Title: Reticulocalbin-3 (RCN3), Homo sapiens (entries 1 to 230 of 460)

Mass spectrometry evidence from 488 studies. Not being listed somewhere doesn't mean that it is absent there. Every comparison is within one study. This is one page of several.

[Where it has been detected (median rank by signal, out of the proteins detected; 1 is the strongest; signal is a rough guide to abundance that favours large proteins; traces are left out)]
aortic smooth muscle cells: rank 81 of 5300 (1 study)
Tig120 fibroblasts: rank 96 of 3500 (1 study)
lentoid bodies: rank 170 of 8700 (1 study)
bone marrow mesenchymal stromal cells: rank 130 of 4800 (2 studies, 72 to 180)
dental pulp stem cells: rank 130 of 4400 (1 study)
cholangiocytes: rank 200 of 7500 (1 study)
synovial fibroblasts: rank 120 of 2200 (3 studies, 67 to 310)
skin fibroblasts: rank 170 of 4100 (9 studies, middle half 110 to 270)
cultured adipocytes: rank 220 of 6000 (1 study)
outer annulus fibrosus: rank 120 of 1500 (1 study)
articular chondrocytes: rank 190 of 4000 (2 studies, 160 to 210)
HFF-1 cells (Homo sapiens with Monkeypox virus): rank 170 of 3000 (1 study)
dermal fibroblasts: rank 230 of 5300 (10 studies, middle half 170 to 300)
olfactory neuroepithelial cells: rank 180 of 2900 (1 study)
HMC3 cells: rank 320 of 8100 (2 studies, 180 to 470)
inner annulus fibrosus: rank 110 of 970 (1 study)
bone marrow mesenchymal progenitor cells: rank 230 of 3500 (1 study)
coronary artery smooth muscle cells: rank 240 of 3600 (2 studies, 200 to 280)
testicular peritubular cells: rank 200 of 2600 (2 studies, 94 to 310)
cancer-associated fibroblasts: rank 340 of 6400 (1 study)
meibomian gland carcinoma cells: rank 270 of 3800 (1 study)
NP/inner annulus fibrosus: rank 140 of 990 (1 study)
cartilage chondrocytes: rank 260 of 3100 (1 study)
medulla-derived Silk-Ovarioids: rank 120 of 580 (1 study)
annulus fibrosus: rank 51 of 100 (1 study)
fibroblasts: rank 400 of 5700 (6 studies, 120 to 2100)
cortex-derived Silk-Ovarioids: rank 130 of 580 (1 study)
cardiac endothelial cells: rank 500 of 8400 (1 study)
myoblasts (Homo sapiens with Zika virus): rank 330 of 3300 (1 study)
gingival fibroblasts (Homo sapiens with Human alphaherpesvirus 1): rank 420 of 5200 (1 study)
NCH82 cells: rank 310 of 2600 (1 study)
SGBS preadipocytes: rank 310 of 2600 (1 study)
nucleus pulposus: rank 180 of 830 (1 study)
mesenchymal stem cells: rank 440 of 4800 (4 studies, 150 to 2300)
HFF-1 cells (Homo sapiens with Human betaherpesvirus 5): rank 460 of 5100 (1 study)
adipose-derived stem cells: rank 370 of 3100 (1 study)
brain endothelial cells: rank 630 of 8500 (1 study)
liver endothelial cells: rank 640 of 8400 (1 study)
coronary artery endothelial cells: rank 440 of 3900 (4 studies, 150 to 1400)
HFF-1 cells: rank 490 of 4700 (4 studies, 150 to 1500)
blood outgrowth endothelial cells: rank 660 of 8300 (1 study)
umbilical vein endothelial cells: rank 530 of 5400 (5 studies, 340 to 1700)
pancreatic stellate cells: rank 240 of 1000 (1 study)
hepatic stellate cells: rank 600 of 6400 (1 study)
lung endothelial cells: rank 700 of 8500 (1 study)
kidney endothelial cells: rank 700 of 8500 (1 study)
endometrial stromal cells: rank 280 of 1300 (1 study)
aortic endothelial cells: rank 610 of 6100 (2 studies, 420 to 800)
SK-MEL-28 cells: rank 660 of 7000 (2 studies, 580 to 740)
451Lu cells: rank 530 of 4000 (1 study)
bone marrow stromal stem cells: rank 520 of 3700 (1 study)
myospheres: rank 430 of 2500 (1 study)
head and neck squamous cell carcinoma tumor: rank 850 of 9200 (1 study)
WPMY-1 cells: rank 500 of 3100 (1 study)
astrocytes (Homo sapiens with Severe acute respiratory syndrome coronavirus 2): rank 680 of 5600 (1 study)
LM3 cells: rank 670 of 5300 (1 study)
myoblasts: rank 480 of 2700 (2 studies, 310 to 650)
exocrine pancreas parenchyma: rank 460 of 2500 (1 study)
endothelial colony forming cells: rank 880 of 8300 (1 study)
cardiac fibroblasts: rank 600 of 3900 (1 study)
pancreatic tumor stroma: rank 420 of 1900 (1 study)
melanoma tumor: rank 510 of 2700 (1 study)
aortic valve: rank 610 of 3800 (1 study)
valve interstitial cells: rank 870 of 7600 (1 study)
SCC-25 cells: rank 570 of 3300 (1 study)
brain microvascular endothelial cells: rank 710 of 4900 (5 studies, 320 to 800)
HSMM-C3 cells: rank 660 of 4100 (1 study)
ES-2 cells: rank 720 of 4800 (1 study)
foreskin fibroblasts: rank 570 of 3000 (3 studies, 450 to 590)
RD cells: rank 940 of 7700 (2 studies, 870 to 1000)
mitral valve: rank 600 of 3000 (1 study)
astrocytes (Homo sapiens with Human immunodeficiency virus 1 with Severe acute respiratory syndrome coronavirus 2): rank 820 of 5600 (1 study)
myotubes: rank 600 of 2500 (3 studies, 270 to 1700)
bone marrow stromal cells: rank 630 of 2800 (2 studies, 190 to 1100)
KURAMOCHI cells: rank 860 of 5100 (1 study)
oral squamous cell carcinoma: rank 810 of 4600 (1 study)
skeletal muscle myotubes: rank 720 of 3400 (2 studies, 620 to 820)
ERα-CALUX cells: rank 850 of 4700 (1 study)
breast: rank 940 of 5900 (3 studies, 870 to 2100)
HPNE cells: rank 870 of 4900 (1 study)
kidney tubular epithelial cells: rank 1200 of 9200 (1 study)
AC16 cells (Homo sapiens with Severe acute respiratory syndrome coronavirus 2): rank 890 of 4400 (1 study)
MRC-5 cells: rank 490 of 1300 (1 study)
trophoblast stem cells: rank 990 of 5200 (2 studies, 810 to 1200)
choroid plexus organoids: rank 1100 of 6300 (1 study)
PANC-1 and stellate cell co-culture: rank 650 of 2200 (1 study)
DAOY cells: rank 1100 of 5900 (2 studies, 650 to 1500)
bile duct: rank 970 of 4600 (1 study)
dermal lymphatic endothelial cells: rank 980 of 4600 (1 study)
menstrual blood-derived mesenchymal stem cells: rank 510 of 1300 (1 study)
HUVEC: rank 1100 of 6000 (7 studies, 710 to 2800)
pancreatic stroma: rank 650 of 2000 (1 study)
IMR-90 cells: rank 1300 of 7500 (1 study)
pancreatic tumor: rank 1100 of 5100 (4 studies, 480 to 1400)
bone marrow mesenchymal stem cells: rank 970 of 4000 (3 studies, 370 to 2700)
brown adipocytes: rank 850 of 3100 (1 study)
dermal interstitial fluid: rank 470 of 900 (1 study)
2102Ep cells: rank 890 of 3200 (1 study)
amniotic fluid: rank 660 of 1700 (2 studies, 500 to 810)
liver metastasis: rank 1300 of 7000 (1 study)
temporal artery: rank 1000 of 4200 (1 study)
outer foreskin: rank 390 of 600 (1 study)
cartilage: rank 410 of 620 (1 study)
metastatic pancreatic ductal adenocarcinoma tumor: rank 1400 of 7000 (1 study)
Hs68 cells: rank 570 of 1200 (1 study)
coronary artery: rank 510 of 880 (1 study)
astrocytes: rank 1100 of 4000 (3 studies, 880 to 1200)
adipocytes: rank 1100 of 3700 (2 studies, 1000 to 1100)
sonicate fluid: rank 920 of 2700 (1 study)
lung tumor: rank 1300 of 5700 (4 studies, 840 to 3200)
HCA2 fibroblasts: rank 790 of 2000 (1 study)
BJ fibroblasts: rank 890 of 2500 (1 study)
diffuse intrinsic pontine glioma cells: rank 1100 of 3800 (1 study)
articular cartilage: rank 1100 of 3800 (2 studies, 170 to 2100)
RH36 cells: rank 1200 of 4300 (1 study)
Ishikawa cells: rank 1200 of 3900 (1 study)
skin: rank 1100 of 3600 (8 studies, middle half 610 to 1500)
SUM159PT cells: rank 1400 of 5500 (5 studies, 290 to 2500)
MO3.13 cells: rank 830 of 2000 (3 studies, 510 to 1900)
carotid artery: rank 880 of 2200 (1 study)
BT-549 cells: rank 1600 of 7000 (3 studies, 560 to 2500)
OVSAHO cells: rank 1400 of 5000 (1 study)
granulosa cells: rank 1200 of 4000 (4 studies, 870 to 1800)
C-28/I2 cells: rank 1200 of 3800 (1 study)
KGN cells: rank 1300 of 4100 (1 study)
HFFF2 cells: rank 1600 of 6700 (1 study)
muscle-tendon tissue: rank 1100 of 3000 (1 study)
fibroblastic foci: rank 900 of 2000 (2 studies, 660 to 1100)
breast tumor: rank 1100 of 3200 (5 studies, 820 to 1800)
lymph node perfusate: rank 780 of 1500 (1 study)
CD4+CCR6+ T cells: rank 1400 of 5000 (1 study)
Huh7 xenograft tumor (Homo sapiens with Mus musculus): rank 1400 of 4400 (1 study)
placenta: rank 820 of 1600 (1 study)
NCI-H1650 cells: rank 1200 of 3300 (1 study)
MDA-MB-436 cells: rank 890 of 1600 (1 study)
LPS141 cells: rank 1800 of 6600 (1 study)
placenta barrier model: rank 1900 of 7000 (1 study)
IGROV1 cells: rank 1600 of 5200 (1 study)
iPSC-derived skeletal muscle cells: rank 760 of 1200 (1 study)
ovarian tumor: rank 1900 of 7300 (3 studies, 1400 to 2200)
1321N1 cells: rank 2400 of 11000 (1 study)
epidermis of skin equivalent: rank 1400 of 3700 (1 study)
1BR3-hTERT cells: rank 2000 of 7400 (1 study)
chorionic villi: rank 890 of 1500 (1 study)
colorectal tumor: rank 1600 of 5100 (4 studies, 890 to 1900)
induced hepatocytes: rank 1800 of 5900 (1 study)
pluripotent stem cells: rank 1700 of 5600 (1 study)
left ventricle myocardium: rank 1200 of 2800 (1 study)
U2OS cells: rank 1800 of 5900 (14 studies, middle half 1300 to 2200)
pancreatic tumor epithelium: rank 1300 of 3200 (1 study)
HFF cells infected with parasites (Toxoplasma gondii with Homo sapiens): rank 1500 of 4000 (1 study)
occipital artery: rank 1500 of 4200 (1 study)
fibroblasts (Homo sapiens with Human betaherpesvirus 5): rank 1900 of 6900 (1 study)
infrarenal aorta: rank 1100 of 2300 (1 study)
PC-3 cells: rank 2000 of 7200 (6 studies, 1700 to 2300)
HEL cells: rank 1800 of 5500 (1 study)
lung adenocarcinoma cells: rank 2000 of 7100 (2 studies, 1400 to 2600)
Ewing sarcoma xenograft tumors (Homo sapiens with Mus musculus): rank 1800 of 5600 (1 study)
H1299 cells: rank 1800 of 5700 (2 studies, 990 to 2700)
H1792 cells: rank 1300 of 2900 (1 study)
endothelial cells: rank 1300 of 2700 (2 studies, 460 to 2100)
fibroblasts (Homo sapiens with Murine respirovirus): rank 2100 of 7300 (1 study)
DKFZ-BT66 cells: rank 1900 of 5700 (1 study)
WI-38 cells: rank 1200 of 2500 (1 study)
thyroid gland: rank 1600 of 4100 (2 studies, 1600 to 1700)
iPSC-derived cardiomyocytes: rank 2100 of 6500 (3 studies, 600 to 4300)
143B cells: rank 1700 of 4500 (1 study)
urinary bladder: rank 1700 of 4600 (1 study)
BLM cells: rank 2300 of 7700 (1 study)
U-87 MG cells: rank 2300 of 7900 (2 studies, 980 to 3700)
iPSC-derived macrophages: rank 1900 of 5300 (3 studies, 1600 to 3700)
teratoma: rank 1600 of 3400 (1 study)
naive pluripotent stem cells: rank 1700 of 4300 (1 study)
left ventricle: rank 2100 of 6200 (3 studies, 2100 to 4200)
HFFF-TERT fibroblasts: rank 2200 of 6900 (2 studies, 2200 to 2300)
RERF-LC-KJ cells: rank 1600 of 3300 (1 study)
visceral adipose tissue: rank 1400 of 2500 (1 study)
osteoblasts: rank 2300 of 7100 (1 study)
endometrium: rank 1700 of 4000 (1 study)
glioblastoma: rank 2500 of 8300 (2 studies, 1500 to 3500)
HFFF-TERT fibroblasts (Homo sapiens with Vaccinia virus): rank 2300 of 6900 (2 studies, 2100 to 2400)
DKFZ-BT40 cells: rank 2100 of 5600 (1 study)
placental villi (Homo sapiens with Zika virus): rank 1600 of 3200 (1 study)
ovarian carcinoma: rank 1900 of 4400 (1 study)
subcutaneous adipose tissue: rank 1900 of 4800 (2 studies, 1700 to 2200)
urine: rank 1400 of 2400 (2 studies, 1000 to 1800)
liver sinusoidal endothelial cells: rank 2400 of 6800 (1 study)
colon: rank 2200 of 5800 (2 studies, 1100 to 3200)
spleen: rank 1600 of 3200 (1 study)
cardiac microtissue: rank 1700 of 3300 (1 study)
BEAS-2B cells: rank 1500 of 2500 (1 study)
Merkel cell carcinoma xenograft tumor (Homo sapiens with Mus musculus): rank 3000 of 11000 (1 study)
prostate cancer cells: rank 2900 of 9600 (1 study)
placental villi: rank 1700 of 3200 (1 study)
femoral artery: rank 1800 of 3600 (1 study)
medulloblastoma: rank 2600 of 7700 (2 studies, 1400 to 3800)
3D bone model: rank 1700 of 3300 (1 study)
carotid atherosclerotic plaque: rank 2000 of 4400 (1 study)
22Rv1 cells: rank 2100 of 5000 (2 studies, 1200 to 3100)
amnion: rank 1400 of 2100 (1 study)
HT-1080 cells: rank 2500 of 6600 (4 studies, 2100 to 3500)
SK-OV-3 cells: rank 1800 of 3300 (2 studies, 1000 to 2500)
HFFF-TERT fibroblasts (Homo sapiens with human cytomegalovirus): rank 2300 of 5800 (1 study)
epithelial cells: rank 1700 of 2900 (1 study)
lung: rank 2400 of 5800 (5 studies, 1400 to 2800)
SF188 cells: rank 1600 of 2800 (1 study)
melanoma: rank 2500 of 6100 (2 studies, 1400 to 3600)
A1847 cells: rank 2100 of 4400 (1 study)
K562 cells: rank 2700 of 7000 (5 studies, 1800 to 4100)
pancreas: rank 2500 of 6400 (2 studies, 1200 to 3900)
liver spheroids: rank 2500 of 5900 (1 study)
synovial membrane: rank 2700 of 7000 (1 study)
iPSC-derived midbrain dopaminergic neurons: rank 2700 of 6800 (2 studies, 540 to 4800)
cerebral organoids: rank 2800 of 7500 (3 studies, 1800 to 5100)
BT40 cells: rank 2200 of 4600 (1 study)
LN-229 cells: rank 1800 of 2900 (1 study)
kidney: rank 1800 of 2900 (3 studies, 1500 to 3000)
adrenal gland: rank 2800 of 6900 (2 studies, 1700 to 4000)
skull: rank 2200 of 4200 (2 studies, 1500 to 2900)
mesangial cells: rank 2800 of 6800 (1 study)
OVCAR-8 cells: rank 2600 of 6000 (1 study)
HFFF-TERT fibroblasts (Homo sapiens with Human betaherpesvirus 5): rank 2800 of 7000 (2 studies, 2800 to 2900)
QH cells: rank 2000 of 3500 (1 study)
A375 cells: rank 2800 of 6400 (4 studies, 1900 to 3000)
LX-2 cells: rank 3000 of 7300 (2 studies, 2000 to 3900)
tumor pericytes: rank 2600 of 5600 (1 study)
craniopharyngioma: rank 2500 of 5300 (1 study)
kidney organoids: rank 2000 of 3400 (1 study)
microglia: rank 3000 of 7200 (1 study)
trophectoderm stem cells: rank 1900 of 3000 (1 study)